## SAG21 (Protein SENESCENCE-ASSOCIATED GENE 21, mitochondrial), Arabidopsis thaliana

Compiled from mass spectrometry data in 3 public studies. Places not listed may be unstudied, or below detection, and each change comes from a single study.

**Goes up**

* 8-day-old dark-grown seedlings of Arabidopsis thaliana; lon1-1 mutant vs wild type Col-0: 4.3-fold (n=3)

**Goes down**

* Arabidopsis thaliana Col-0 plants; carbon starvation vs control with carbon: quantified only in control (n=4)
* Arabidopsis thaliana Col-0 plants; nitrogen starvation vs control with nitrogen: 3.1-fold (n=4)
* Arabidopsis thaliana plants; carbon starvation vs control with carbon, in atg5 knockout: quantified only in atg5 control (n=4)

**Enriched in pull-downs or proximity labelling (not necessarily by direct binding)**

* streptavidin pull-downs of mitochondria from Arabidopsis thaliana root cell cultures; MTF BirA mitochondrial pull-down vs wild-type control pull-down: 3.3-fold (n=3)
* mRACE affinity purifications from Arabidopsis thaliana root cultures; mRACE pull-down of MTF-labelled mitochondria vs wild-type negative control, root cultures: 4.6-fold (n=3)